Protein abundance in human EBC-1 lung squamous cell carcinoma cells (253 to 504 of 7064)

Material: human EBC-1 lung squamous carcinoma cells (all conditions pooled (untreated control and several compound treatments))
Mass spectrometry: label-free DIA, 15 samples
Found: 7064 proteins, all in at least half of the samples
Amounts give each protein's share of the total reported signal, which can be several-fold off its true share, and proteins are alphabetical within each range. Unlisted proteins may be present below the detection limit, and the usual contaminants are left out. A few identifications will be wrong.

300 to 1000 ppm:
gene	description
AARS1	Alanine--tRNA ligase, cytoplasmic
AARSD1	Alanyl-tRNA editing protein Aarsd1
ACIN1	Apoptotic chromatin condensation inducer in the nucleus
ACTR2	Actin-related protein 2
ACTR3	Actin-related protein 3
AHSA1	Activator of 90 kDa heat shock protein ATPase homolog 1
AK2	Adenylate kinase 2, mitochondrial
AKR1B1	Aldo-keto reductase family 1 member B1
AKR1C2	Aldo-keto reductase family 1 member C2
ANXA3	Annexin A3
AP2B1	AP-2 complex subunit beta
APRT	Adenine phosphoribosyltransferase
ARF3	ADP-ribosylation factor 3
ARHGDIA	Rho GDP-dissociation inhibitor 1
ARHGDIB	Rho GDP-dissociation inhibitor 2
ARPC3	Actin-related protein 2/3 complex subunit 3
ATP1B3	Sodium/potassium-transporting ATPase subunit beta-3
B2M	Beta-2-microglobulin
BCAP31	B-cell receptor-associated protein 31
BCLAF1	Bcl-2-associated transcription factor 1
BLVRB	Flavin reductase (NADPH)
BSG	Basigin
C1QBP	Complement component 1 Q subcomponent-binding protein, mitochondrial
CAMK2D	Calcium/calmodulin-dependent protein kinase type II subunit delta
CAPN1	Calpain-1 catalytic subunit
CAPN2	Calpain-2 catalytic subunit
CAPZA2	F-actin-capping protein subunit alpha-2
CAST	Calpastatin
CBX3	Chromobox protein homolog 3
CCT6A	T-complex protein 1 subunit zeta
CD59	CD59 glycoprotein
CDC42	Cell division control protein 42 homolog
CDH2	Cadherin-2
CHMP4B	Charged multivesicular body protein 4b
CLTA	Clathrin light chain A
CNN2	Calponin-2
CORO1B	Coronin-1B
COX2	Cytochrome c oxidase subunit 2
COX4I1	Cytochrome c oxidase subunit 4 isoform 1, mitochondrial
COX6B1	Cytochrome c oxidase subunit 6B1
COX6C	Cytochrome c oxidase subunit 6C
CRABP2	Cellular retinoic acid-binding protein 2
CSE1L	Exportin-2
CSTB	Cystatin-B
CTNNA1	Catenin alpha-1
CTSB	Cathepsin B
CTTN	Src substrate cortactin
CYB5B	Cytochrome b5 type B
CYB5R3	NADH-cytochrome b5 reductase 3
DDX17	Probable ATP-dependent RNA helicase DDX17
DKFZp686J1372	Tropomyosin 3
DNAJA1	DnaJ homolog subfamily A member 1
DPYSL2	Dihydropyrimidinase-related protein 2
DSTN	Destrin
DYNLL1	Dynein light chain 1, cytoplasmic
EDF1	Endothelial differentiation-related factor 1
EEF1B2	Elongation factor 1-beta
EHD1	EH domain-containing protein 1
EIF3J	Eukaryotic translation initiation factor 3 subunit J
EIF4B	Eukaryotic translation initiation factor 4B
EIF4G1	Eukaryotic translation initiation factor 4 gamma 1
EIF6	Eukaryotic translation initiation factor 6
ELOC	Elongin-C
ERH	Enhancer of rudimentary homolog
ERP29	Endoplasmic reticulum resident protein 29
ERP44	Endoplasmic reticulum resident protein 44
FASN	Fatty acid synthase
FBL	rRNA 2'-O-methyltransferase fibrillarin
FEN1	Flap endonuclease 1
FIS1	Mitochondrial fission 1 protein
FLNB	Filamin-B
FUS	RNA-binding protein FUS
G3BP1	Ras GTPase-activating protein-binding protein 1
GDI2	Rab GDP dissociation inhibitor beta
GLUD1	Glutamate dehydrogenase 1, mitochondrial
GMPS	GMP synthase [glutamine-hydrolyzing]
GSN	Gelsolin
H0YIV9	Glutamyl-tRNA(Gln) amidotransferase subunit C, mitochondrial
H3-3A	Histone H3.3
HADHA	Trifunctional enzyme subunit alpha, mitochondrial
HADHB	Trifunctional enzyme subunit beta, mitochondrial
HDGF	Hepatoma-derived growth factor
HLA-C	HLA class I histocompatibility antigen, C alpha chain
HMGB3	High mobility group protein B3
HMGN3	High mobility group nucleosome-binding domain-containing protein 3
HNRNPA0	Heterogeneous nuclear ribonucleoprotein A0
HNRNPF	Heterogeneous nuclear ribonucleoprotein F
HNRNPH3	Heterogeneous nuclear ribonucleoprotein H3
HNRNPUL1	Heterogeneous nuclear ribonucleoprotein U-like protein 1
HNRNPUL2	Heterogeneous nuclear ribonucleoprotein U-like protein 2
HNRPA3	Epididymis secretory sperm binding protein
HSPA4	Heat shock 70 kDa protein 4
HYOU1	Hypoxia up-regulated protein 1
IDH1	Isocitrate dehydrogenase [NADP] cytoplasmic
ILF3	Interleukin enhancer-binding factor 3
IMMT	MICOS complex subunit MIC60
IMPDH2	Inosine-5'-monophosphate dehydrogenase 2
INTS13	Integrator complex subunit 13
LAMP1	Lysosome-associated membrane glycoprotein 1
LMAN1	Protein ERGIC-53
LMNB2	Lamin-B2
LRPPRC	Leucine-rich PPR motif-containing protein, mitochondrial
LTA4H	Leukotriene A-4 hydrolase
LUC7L2	Putative RNA-binding protein Luc7-like 2
LYPLA1	Acyl-protein thioesterase 1
MACROH2A1	Core histone macro-H2A.1
MATR3	Matrin-3
MCM2	DNA replication licensing factor MCM2
MCM5	DNA replication licensing factor MCM5
MCM6	DNA replication licensing factor MCM6
MCM7	DNA replication licensing factor MCM7
MIX23	Protein MIX23
MMAB	Corrinoid adenosyltransferase MMAB
MTHFD1	C-1-tetrahydrofolate synthase, cytoplasmic
MYL12B	Myosin regulatory light chain 12B
NACA	Nascent polypeptide-associated complex subunit alpha, muscle-specific form
NASP	Nuclear autoantigenic sperm protein
NDE1	Nuclear distribution protein nudE homolog 1
NDUFA4	Cytochrome c oxidase subunit NDUFA4
NDUFS6	NADH dehydrogenase [ubiquinone] iron-sulfur protein 6, mitochondrial
NEDD8	Ubiquitin-like protein NEDD8
NFS1	Cysteine desulfurase
NIBAN2	Protein Niban 2
NPEPPS	Puromycin-sensitive aminopeptidase
NUDC	Nuclear migration protein nudC
NUMA1	Nuclear mitotic apparatus protein 1
NUTF2	Nuclear transport factor 2
OTUB1	Ubiquitin thioesterase OTUB1
PA2G4	Proliferation-associated protein 2G4
PABPC1	Polyadenylate-binding protein 1
PAK2	Serine/threonine-protein kinase PAK 2
PCNP	PEST proteolytic signal-containing nuclear protein
PDAP1	28 kDa heat- and acid-stable phosphoprotein
PDIA4	Protein disulfide-isomerase A4
PDIA6	Protein disulfide-isomerase A6
PGM1	Phosphoglucomutase-1
PHB2	Prohibitin-2
PLS3	Plastin-3
PMPCB	Mitochondrial-processing peptidase subunit beta
POLR1A	DNA-directed RNA polymerase I subunit RPA1
PPP1R14B	Protein phosphatase 1 regulatory subunit 14B
PRDX4	Peroxiredoxin-4
PRDX6	Peroxiredoxin-6
PRPF19	Pre-mRNA-processing factor 19
PSMA5	Proteasome subunit alpha type-5
PSMA7	Proteasome subunit alpha type-7
PSMB1	Proteasome subunit beta type-1
QDPR	Dihydropteridine reductase
RAB10	Ras-related protein Rab-10
RAB11B	Ras-related protein Rab-11B
RAB1B	Ras-related protein Rab-1B
RAB7A	Ras-related protein Rab-7a
RAC1	Ras-related C3 botulinum toxin substrate 1
RACK1	Small ribosomal subunit protein RACK1
RAD23B	UV excision repair protein RAD23 homolog B
RANBP1	Ran-specific GTPase-activating protein
RB1	Retinoblastoma-associated protein
RBM3	RNA-binding protein 3
RHOA	Transforming protein RhoA
RHOC	Rho-related GTP-binding protein RhoC
RPA2	Replication protein A 32 kDa subunit
RPL11	Large ribosomal subunit protein uL5
RPL13	Large ribosomal subunit protein eL13
RPL18	Large ribosomal subunit protein eL18
RPL21	Large ribosomal subunit protein eL21
RPL23	Large ribosomal subunit protein uL14
RPL26L1	Ribosomal protein uL24-like
RPL27	Large ribosomal subunit protein eL27
RPL36	Large ribosomal subunit protein eL36
RPL38	Large ribosomal subunit protein eL38
RPL4	Large ribosomal subunit protein uL4
RPL6	Large ribosomal subunit protein eL6
RPL7A	Large ribosomal subunit protein eL8
RPL8	Large ribosomal subunit protein uL2
RPLP0	Large ribosomal subunit protein uL10
RPN1	Dolichyl-diphosphooligosaccharide--protein glycosyltransferase subunit 1
RPN2	Dolichyl-diphosphooligosaccharide--protein glycosyltransferase subunit 2
RPS12	Small ribosomal subunit protein eS12
RPS13	Small ribosomal subunit protein uS15
RPS15A	Small ribosomal subunit protein uS8
RPS18	Small ribosomal subunit protein uS13
RPS19	Small ribosomal subunit protein eS19
RPS26	Small ribosomal subunit protein eS26
RPS27	Small ribosomal subunit protein eS27
RPS28	Small ribosomal subunit protein eS28
RPS6	Small ribosomal subunit protein eS6
RPS7	Small ribosomal subunit protein eS7
RPS9	Small ribosomal subunit protein uS4
RRBP1	Ribosome-binding protein 1
RTN3	Reticulon-3
RTN4	Reticulon-4
RUVBL2	RuvB-like 2
SDHB	Succinate dehydrogenase [ubiquinone] iron-sulfur subunit, mitochondrial
SEC24C	Protein transport protein Sec24C
SEPTIN2	Septin-2
SEPTIN7	Septin-7
SEPTIN9	Septin-9
SERPINB5	Serpin B5
SERPINH1	Serpin H1
SF3B2	Splicing factor 3B subunit 2
SHMT2	Serine hydroxymethyltransferase, mitochondrial
SKP1	S-phase kinase-associated protein 1
SMAP	Small acidic protein
SNRPA	U1 small nuclear ribonucleoprotein A
SNRPD1	Small nuclear ribonucleoprotein Sm D1
SNRPD2	Small nuclear ribonucleoprotein Sm D2
SNRPD3	Small nuclear ribonucleoprotein Sm D3
SRP14	Signal recognition particle 14 kDa protein
SRP9	Signal recognition particle 9 kDa protein
SRSF1	Serine/arginine-rich splicing factor 1
SRSF6	Serine/arginine-rich splicing factor 6
SRSF7	Serine/arginine-rich splicing factor 7
SSR4	Translocon-associated protein subunit delta
STRAP	Serine-threonine kinase receptor-associated protein
SUB1	Activated RNA polymerase II transcriptional coactivator p15
SYPL1	Synaptophysin-like protein 1
TALDO1	Transaldolase
TBCA	Tubulin-specific chaperone A
TCP1	T-complex protein 1 subunit alpha
TIMM13	Mitochondrial import inner membrane translocase subunit Tim13
TIMM9	Mitochondrial import inner membrane translocase subunit Tim9
TKFC	Triokinase/FMN cyclase
TMA7B	Translation machinery-associated protein 7B
TMED10	Transmembrane emp24 domain-containing protein 10
TOMM5	Mitochondrial import receptor subunit TOM5 homolog
TOP1	DNA topoisomerase 1
TPM3	Tropomyosin alpha-3 chain
TPM4	Tropomyosin alpha-4 chain
TSSC4	U5 small nuclear ribonucleoprotein TSSC4
TUBB3	Tubulin beta-3 chain
TUFM	Elongation factor Tu, mitochondrial
TUT4	Terminal uridylyltransferase 4
TXNDC5	Thioredoxin domain-containing protein 5
U2AF1	Splicing factor U2AF 35 kDa subunit
U2AF2	Splicing factor U2AF 65 kDa subunit
UBE2I	SUMO-conjugating enzyme UBC9
UBE2V2	Ubiquitin-conjugating enzyme E2 variant 2
UQCRFS1	Cytochrome b-c1 complex subunit Rieske, mitochondrial
UQCRH	Cytochrome b-c1 complex subunit 6, mitochondrial
UQCRQ	Cytochrome b-c1 complex subunit 8
VAPA	Vesicle-associated membrane protein-associated protein A
VAPB	Vesicle-associated membrane protein-associated protein B/C
VCL	Vinculin
VCP	Transitional endoplasmic reticulum ATPase
VDAC1	Non-selective voltage-gated ion channel VDAC1
VDAC2	Non-selective voltage-gated ion channel VDAC2
VIM	Vimentin
XRCC5	X-ray repair cross-complementing protein 5
XRCC6	X-ray repair cross-complementing protein 6
YBX3	Y-box-binding protein 3
YWHAQ	14-3-3 protein theta
ZYX	Zyxin